## Stoml2 (IP15825p), Drosophila melanogaster

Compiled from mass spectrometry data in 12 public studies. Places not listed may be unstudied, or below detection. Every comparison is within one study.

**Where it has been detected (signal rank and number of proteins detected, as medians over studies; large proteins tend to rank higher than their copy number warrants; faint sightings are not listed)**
• male accessory gland: #13 of 1500 (1 study)
• flight muscle: #200 of 2200 (1 study)
• testis: #1000 of 5700 (1 study)
• prepupa: #1400 of 6900 (1 study)
• whole body: #1200 of 4300 (2 studies, 1100 to 1200)
• head: #1300 of 5100 (2 studies, 1200 to 1400)
• female reproductive tract: #790 of 1700 (1 study)
• larva: #1600 of 5100 (2 studies, 1400 to 1900)

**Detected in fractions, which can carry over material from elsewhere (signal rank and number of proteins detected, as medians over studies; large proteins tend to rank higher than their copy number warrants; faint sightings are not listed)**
• Kc167 cells, nucleus: #120 of 3600 (1 study)
• L2-4 cells, final pellet: #370 of 3300 (1 study)
• L2-4 cells, membranes: #550 of 3900 (1 study)
• L2-4 cells, soluble nuclear extract: #890 of 3800 (1 study)
• S2 cells, lipid droplets: #930 of 4100 (1 study)

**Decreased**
• salm knockdown vs wild type, in indirect flight muscles of adult Drosophila melanogaster: 1.6x (n=2)

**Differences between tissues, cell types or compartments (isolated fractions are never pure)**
• jump muscle vs flight muscle, in Drosophila melanogaster: 4.5x lower (n=2)